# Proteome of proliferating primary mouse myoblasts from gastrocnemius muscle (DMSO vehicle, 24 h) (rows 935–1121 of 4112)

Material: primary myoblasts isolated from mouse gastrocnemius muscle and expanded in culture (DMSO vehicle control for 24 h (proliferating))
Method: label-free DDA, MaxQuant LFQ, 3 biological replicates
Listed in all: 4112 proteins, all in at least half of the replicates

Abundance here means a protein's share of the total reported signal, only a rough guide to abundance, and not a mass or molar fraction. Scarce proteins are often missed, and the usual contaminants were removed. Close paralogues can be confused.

| Rank | Gene name | Accession | Name | Abundance (ppm) |
| --- | --- | --- | --- | --- |
| 935 | Wdr36 | Q3TAQ9 | WD repeat domain 36 | 150 |
| 936 | Ube2l3 | P68037 | Ubiquitin-conjugating enzyme E2 L3 | 150 |
| 937 | Nol6 | Q8R5K4 | Nucleolar protein 6 | 150 |
| 938 | Snrpe | P62305 | Small nuclear ribonucleoprotein E | 150 |
| 939 | Fech | P22315 | Ferrochelatase, mitochondrial | 150 |
| 940 | Mdh1 | P14152 | Malate dehydrogenase, cytoplasmic | 150 |
| 941 | Ubtf | P25976 | Nucleolar transcription factor 1 | 150 |
| 942 | Nasp | Q99MD9 | Nuclear autoantigenic sperm protein | 150 |
| 943 | Sart1 | Q9Z315 | U4/U6.U5 tri-snRNP-associated protein 1 | 150 |
| 944 | Wdr3 | Q8BHB4 | WD repeat-containing protein 3 | 150 |
| 945 | Npm3 | Q9CPP0 | Nucleoplasmin-3 | 150 |
| 946 | Tm9sf3 | Q9ET30 | Transmembrane 9 superfamily member 3 | 150 |
| 947 | Atp5mk | Q78IK2 | ATP synthase F(0) complex subunit k, mitochondrial | 150 |
| 948 | Slc25a1 | Q8JZU2 | Tricarboxylate transport protein, mitochondrial | 150 |
| 949 | Psmb3 | Q9R1P1 | Proteasome subunit beta type-3 | 150 |
| 950 | Rad23b | P54728 | UV excision repair protein RAD23 homolog B | 150 |
| 951 | Hdac1 | O09106 | Histone deacetylase 1 | 150 |
| 952 | Eif6 | O55135 | Eukaryotic translation initiation factor 6 | 140 |
| 953 | Cd81 | P35762 | CD81 antigen | 140 |
| 954 | Xrn2 | Q9DBR1 | 5'-3' exoribonuclease 2 | 140 |
| 955 | Hnrnpdl | Q9Z130 | Heterogeneous nuclear ribonucleoprotein D-like | 140 |
| 956 | Smchd1 | Q6P5D8 | Structural maintenance of chromosomes flexible hinge domain-containing protein 1 | 140 |
| 957 | Ncbp1 | Q3UYV9 | Nuclear cap-binding protein subunit 1 | 140 |
| 958 | Cox17 | P56394 | Cytochrome c oxidase copper chaperone | 140 |
| 959 | Wdr12 | Q9JJA4 | Ribosome biogenesis protein WDR12 | 140 |
| 960 | Ndufb10 | Q9DCS9 | NADH dehydrogenase [ubiquinone] 1 beta subcomplex subunit 10 | 140 |
| 961 | Srsf5 | O35326 | Serine/arginine-rich splicing factor 5 | 140 |
| 962 | Itga5 | P11688 | Integrin alpha-5 | 140 |
| 963 | Cbx1 | P83917 | Chromobox protein homolog 1 | 140 |
| 964 | Eif5b | Q05D44 | Eukaryotic translation initiation factor 5B | 140 |
| 965 | Chtop | Q9CY57 | Chromatin target of PRMT1 protein | 140 |
| 966 | Ezr | P26040 | Ezrin | 140 |
| 967 | Ethe1 | Q9DCM0 | Persulfide dioxygenase ETHE1, mitochondrial | 140 |
| 968 | Gpc1 | Q9QZF2 | Glypican-1 | 140 |
| 969 | Tcerg1 | Q8CGF7 | Transcription elongation regulator 1 | 140 |
| 970 | Nln | Q91YP2 | Neurolysin, mitochondrial | 140 |
| 971 | Rab5c | P35278 | Ras-related protein Rab-5C | 140 |
| 972 | Dnajc10 | Q9DC23 | DnaJ homolog subfamily C member 10 | 140 |
| 973 | Myl6b | Q8CI43 | Myosin light chain 6B | 140 |
| 974 | Mars1 | Q68FL6 | Methionine--tRNA ligase, cytoplasmic | 140 |
| 975 | Ssbp1 | Q9CYR0 | Single-stranded DNA-binding protein, mitochondrial | 140 |
| 976 | Adnp | Q9Z103 | Activity-dependent neuroprotector homeobox protein | 140 |
| 977 | Pnpt1 | Q8K1R3 | Polyribonucleotide nucleotidyltransferase 1, mitochondrial | 140 |
| 978 | Mthfd1 | Q922D8 | C-1-tetrahydrofolate synthase, cytoplasmic | 140 |
| 979 | Polr2a | P08775 | DNA-directed RNA polymerase II subunit RPB1 | 140 |
| 980 | Pcna | P17918 | Proliferating cell nuclear antigen | 140 |
| 981 | Tns3 | Q5SSZ5 | Tensin-3 | 140 |
| 982 | Ppa1 | Q9D819 | Inorganic pyrophosphatase | 140 |
| 983 | Ssr4 | Q62186 | Translocon-associated protein subunit delta | 140 |
| 984 | Echs1 | Q8BH95 | Enoyl-CoA hydratase, mitochondrial | 140 |
| 985 | Rac1/Rac3 | P63001 | Ras-related C3 botulinum toxin substrate 1 | 140 |
| 986 | Scfd1 | Q8BRF7 | Sec1 family domain-containing protein 1 | 140 |
| 987 | Mrpl15 | Q9CPR5 | Large ribosomal subunit protein uL15m | 140 |
| 988 | Rpl37 | Q9D823 | Large ribosomal subunit protein eL37 | 140 |
| 989 | Pgam5 | Q8BX10 | Serine/threonine-protein phosphatase PGAM5, mitochondrial | 140 |
| 990 | Utp18 | Q5SSI6 | U3 small nucleolar RNA-associated protein 18 homolog | 140 |
| 991 | Mesd | Q9ERE7 | LRP chaperone MESD | 140 |
| 992 | Glrx5 | Q80Y14 | Glutaredoxin-related protein 5, mitochondrial | 140 |
| 993 | Golgb1 | E9PVZ8 | Golgin B1 | 140 |
| 994 | Rpf2 | Q9JJ80 | Ribosome production factor 2 homolog | 140 |
| 995 | Gspt1 | Q8R050 | Eukaryotic peptide chain release factor GTP-binding subunit ERF3A | 140 |
| 996 | Hk2 | O08528 | Hexokinase-2 | 130 |
| 997 | Picalm | Q7M6Y3 | Phosphatidylinositol-binding clathrin assembly protein | 130 |
| 998 | Erp29 | P57759 | Endoplasmic reticulum resident protein 29 | 130 |
| 999 | Exosc10 | P56960 | Exosome complex component 10 | 130 |
| 1000 | Ppid | Q9CR16 | Peptidyl-prolyl cis-trans isomerase D | 130 |
| 1001 | Sap18 | O55128 | Histone deacetylase complex subunit SAP18 | 130 |
| 1002 | Utrn | E9Q6R7 | Utrophin | 130 |
| 1003 | Usp7 | Q6A4J8 | Ubiquitin carboxyl-terminal hydrolase 7 | 130 |
| 1004 | Magoh/Magohb | P61327 | Protein mago nashi homolog | 130 |
| 1005 | Psmd14 | O35593 | 26S proteasome non-ATPase regulatory subunit 14 | 130 |
| 1006 | Tbrg4 | Q91YM4 | FAST kinase domain-containing protein 4 | 130 |
| 1007 | Ndufv2 | Q9D6J6 | NADH dehydrogenase [ubiquinone] flavoprotein 2, mitochondrial | 130 |
| 1008 | Nars1 | Q8BP47 | Asparagine--tRNA ligase, cytoplasmic | 130 |
| 1009 | Apool | Q78IK4 | MICOS complex subunit Mic27 | 130 |
| 1010 | Sun2 | Q8BJS4 | SUN domain-containing protein 2 | 130 |
| 1011 | Kgd4 | Q9CQX8 | Alpha-ketoglutarate dehydrogenase component 4 | 130 |
| 1012 | Tars1 | Q9D0R2 | Threonine--tRNA ligase 1, cytoplasmic | 130 |
| 1013 | Fth1 | P09528 | Ferritin heavy chain | 130 |
| 1014 | Dap3 | Q9ER88 | Small ribosomal subunit protein mS29 | 130 |
| 1015 | Plxnb2 | B2RXS4 | Plexin-B2 | 130 |
| 1016 | Snw1 | Q9CSN1 | SNW domain-containing protein 1 | 130 |
| 1017 | Sorcs2 | Q9EPR5 | VPS10 domain-containing receptor SorCS2 | 130 |
| 1018 | Hnrnpll | Q921F4 | Heterogeneous nuclear ribonucleoprotein L-like | 130 |
| 1019 | Ptgr1 | Q91YR9 | Prostaglandin reductase 1 | 130 |
| 1020 | Tnni1 | Q9WUZ5 | Troponin I, slow skeletal muscle | 130 |
| 1021 | Crkl | P47941 | Crk-like protein | 130 |
| 1022 | Ckb | Q04447 | Creatine kinase B-type | 130 |
| 1023 | Mrpl37 | Q921S7 | Large ribosomal subunit protein mL37 | 130 |
| 1024 | Cpt2 | P52825 | Carnitine O-palmitoyltransferase 2, mitochondrial | 130 |
| 1025 | Bzw1 | Q9CQC6 | eIF5-mimic protein 2 | 130 |
| 1026 | Tra2a | Q6PFR5 | Transformer-2 protein homolog alpha | 130 |
| 1027 | Hint1 | P70349 | Adenosine 5'-monophosphoramidase HINT1 | 130 |
| 1028 | Arcn1 | Q5XJY5 | Coatomer subunit delta | 130 |
| 1029 | Api5 | O35841 | Apoptosis inhibitor 5 | 130 |
| 1030 | Hnrnpul1 | Q8VDM6 | Heterogeneous nuclear ribonucleoprotein U-like protein 1 | 130 |
| 1031 | Ndufb9 | Q9CQJ8 | NADH dehydrogenase [ubiquinone] 1 beta subcomplex subunit 9 | 130 |
| 1032 | Uba52/Ubb/Ubc | P62984 | Ubiquitin-ribosomal protein eL40 fusion protein | 130 |
| 1033 | Capza1 | P47753 | F-actin-capping protein subunit alpha-1 | 130 |
| 1034 | Mrps27 | Q8BK72 | Small ribosomal subunit protein mS27 | 130 |
| 1035 | Colgalt1 | Q8K297 | Procollagen galactosyltransferase 1 | 130 |
| 1036 | Slc25a11 | Q9CR62 | Mitochondrial 2-oxoglutarate/malate carrier protein | 130 |
| 1037 | Marcks | P26645 | Myristoylated alanine-rich C-kinase substrate | 130 |
| 1038 | Ndufa12 | Q7TMF3 | NADH dehydrogenase [ubiquinone] 1 alpha subcomplex subunit 12 | 130 |
| 1039 | Nop16 | Q9CPT5 | Nucleolar protein 16 | 130 |
| 1040 | Stx12 | Q9ER00 | Syntaxin-12 | 130 |
| 1041 | Tm9sf2 | P58021 | Transmembrane 9 superfamily member 2 | 130 |
| 1042 | Phf5a | P83870 | PHD finger-like domain-containing protein 5A | 130 |
| 1043 | Hmgn1 | P18608 | Non-histone chromosomal protein HMG-14 | 130 |
| 1044 | Dnpep | Q9Z2W0 | Aspartyl aminopeptidase | 130 |
| 1045 | Eif3j1/Eif3j2 | Q3UGC7 | Eukaryotic translation initiation factor 3 subunit J-A | 130 |
| 1046 | Nipsnap2 | O55126 | Protein NipSnap homolog 2 | 130 |
| 1047 | Hnrnph2 | P70333 | Heterogeneous nuclear ribonucleoprotein H2 | 130 |
| 1048 | Eif4h | Q9WUK2 | Eukaryotic translation initiation factor 4H | 130 |
| 1049 | Snrpb2 | Q9CQI7 | U2 small nuclear ribonucleoprotein B'' | 120 |
| 1050 | Ewsr1 | Q61545 | RNA-binding protein EWS | 120 |
| 1051 | Ociad1 | Q9CRD0 | OCIA domain-containing protein 1 | 120 |
| 1052 | Rcc2 | Q8BK67 | Protein RCC2 | 120 |
| 1053 | Eif1ax | Q8BMJ3 | Eukaryotic translation initiation factor 1A, X-chromosomal | 120 |
| 1054 | Etf1 | Q8BWY3 | Eukaryotic peptide chain release factor subunit 1 | 120 |
| 1055 | Rps27l | Q6ZWY3 | Small ribosomal subunit protein eS27-like | 120 |
| 1056 | Ctsa | P16675 | Lysosomal protective protein | 120 |
| 1057 | Sars1 | P26638 | Serine--tRNA ligase, cytoplasmic | 120 |
| 1058 | Nup160 | Q9Z0W3 | Nuclear pore complex protein Nup160 | 120 |
| 1059 | Ddx42 | Q810A7 | ATP-dependent RNA helicase DDX42 | 120 |
| 1060 | Vps35 | Q9EQH3 | Vacuolar protein sorting-associated protein 35 | 120 |
| 1061 | Dnttip2 | Q8R2M2 | Deoxynucleotidyltransferase terminal-interacting protein 2 | 120 |
| 1062 | Uso1 | Q9Z1Z0 | General vesicular transport factor p115 | 120 |
| 1063 | Mtx2 | O88441 | Metaxin-2 | 120 |
| 1064 | Ergic1 | Q9DC16 | Endoplasmic reticulum-Golgi intermediate compartment protein 1 | 120 |
| 1065 | Huwe1 | Q7TMY8 | E3 ubiquitin-protein ligase HUWE1 | 120 |
| 1066 | Ndufa5 | Q9CPP6 | NADH dehydrogenase [ubiquinone] 1 alpha subcomplex subunit 5 | 120 |
| 1067 | Tomm22 | Q9CPQ3 | Mitochondrial import receptor subunit TOM22 homolog | 120 |
| 1068 | Atp6v1b2 | P62814 | V-type proton ATPase subunit B, brain isoform | 120 |
| 1069 | Ctbp2 | P56546 | C-terminal-binding protein 2 | 120 |
| 1070 | Ehd1 | Q9WVK4 | EH domain-containing protein 1 | 120 |
| 1071 | Akr1b8 | P45377 | Aldose reductase-related protein 2 | 120 |
| 1072 | Ddx6 | P54823 | Probable ATP-dependent RNA helicase DDX6 | 120 |
| 1073 | Naa15 | Q80UM3 | N-alpha-acetyltransferase 15, NatA auxiliary subunit | 120 |
| 1074 | Srp72 | F8VQC1 | Signal recognition particle subunit SRP72 | 120 |
| 1075 | Cebpz | P53569 | CCAAT/enhancer-binding protein zeta | 120 |
| 1076 | Mrps30 | Q9D0G0 | Large ribosomal subunit protein mL65 | 120 |
| 1077 | Pml | Q60953 | Protein PML | 120 |
| 1078 | Psat1 | Q99K85 | Phosphoserine aminotransferase | 120 |
| 1079 | Skp1 | Q9WTX5 | S-phase kinase-associated protein 1 | 120 |
| 1080 | Bms1 | Q6PGF5 | BMS1 homolog, ribosome assembly protein (Yeast) | 120 |
| 1081 | Hmgb2 | P30681 | High mobility group protein B2 | 120 |
| 1082 | Lasp1 | Q61792 | LIM and SH3 domain protein 1 | 120 |
| 1083 | Cfl2 | P45591 | Cofilin-2 | 120 |
| 1084 | Parp1 | P11103 | Poly [ADP-ribose] polymerase 1 | 120 |
| 1085 | Usp5 | P56399 | Ubiquitin carboxyl-terminal hydrolase 5 | 120 |
| 1086 | Actl6a | Q9Z2N8 | Actin-like protein 6A | 120 |
| 1087 | Eif4g2 | Q62448 | Eukaryotic translation initiation factor 4 gamma 2 | 120 |
| 1088 | Stt3b | Q3TDQ1 | Dolichyl-diphosphooligosaccharide--protein glycosyltransferase subunit STT3B | 120 |
| 1089 | Ssr1 | Q9CY50 | Translocon-associated protein subunit alpha | 120 |
| 1090 | Ncoa5 | Q91W39 | Nuclear receptor coactivator 5 | 120 |
| 1091 | Atxn2l | Q7TQH0 | Ataxin-2-like protein | 120 |
| 1092 | Srsf10 | Q9R0U0 | Serine/arginine-rich splicing factor 10 | 120 |
| 1093 | Sltm | Q8CH25 | SAFB-like transcription modulator | 120 |
| 1094 | Rcn3 | Q8BH97 | Reticulocalbin-3 | 120 |
| 1095 | Dipk2a | Q3USZ8 | Divergent protein kinase domain 2A | 120 |
| 1096 | Ndufa6 | Q9CQZ5 | NADH dehydrogenase [ubiquinone] 1 alpha subcomplex subunit 6 | 120 |
| 1097 | Ola1 | Q9CZ30 | Obg-like ATPase 1 | 110 |
| 1098 | Gsto1 | O09131 | Glutathione S-transferase omega-1 | 110 |
| 1099 | Mydgf | Q9CPT4 | Myeloid-derived growth factor | 110 |
| 1100 | Ppt1 | O88531 | Palmitoyl-protein thioesterase 1 | 110 |
| 1101 | Clic4 | Q9QYB1 | Chloride intracellular channel protein 4 | 110 |
| 1102 | Capza2 | P47754 | F-actin-capping protein subunit alpha-2 | 110 |
| 1103 | Decr1 | Q9CQ62 | 2,4-dienoyl-CoA reductase [(3E)-enoyl-CoA-producing], mitochondrial | 110 |
| 1104 | Clpx | Q9JHS4 | ATP-dependent clpX-like chaperone, mitochondrial | 110 |
| 1105 | Abcf2 | Q99LE6 | ATP-binding cassette sub-family F member 2 | 110 |
| 1106 | Plxna1 | P70206 | Plexin-A1 | 110 |
| 1107 | Yme1l1 | O88967 | ATP-dependent zinc metalloprotease YME1L1 | 110 |
| 1108 | Cpsf2 | O35218 | Cleavage and polyadenylation specificity factor subunit 2 | 110 |
| 1109 | Pds5b | Q4VA53 | Sister chromatid cohesion protein PDS5 homolog B | 110 |
| 1110 | Atp1b3 | P97370 | Sodium/potassium-transporting ATPase subunit beta-3 | 110 |
| 1111 | Usp14 | Q9JMA1 | Ubiquitin carboxyl-terminal hydrolase 14 | 110 |
| 1112 | Gorasp2 | Q99JX3 | Golgi reassembly-stacking protein 2 | 110 |
| 1113 | Sympk | Q80X82 | Symplekin | 110 |
| 1114 | Cdv3 | Q4VAA2 | Protein CDV3 | 110 |
| 1115 | Neb | A0A571BF58 | Nebulin | 110 |
| 1116 | Cavin2 | Q63918 | Caveolae-associated protein 2 | 110 |
| 1117 | Ssr3 | Q9DCF9 | Translocon-associated protein subunit gamma | 110 |
| 1118 | Psmd8 | Q9CX56 | 26S proteasome non-ATPase regulatory subunit 8 | 110 |
| 1119 | Tmem214 | Q8BM55 | Transmembrane protein 214 | 110 |
| 1120 | Wdr18 | Q4VBE8 | WD repeat-containing protein 18 | 110 |
| 1121 | Synpo2l | Q8BWB1 | Synaptopodin 2-like protein | 110 |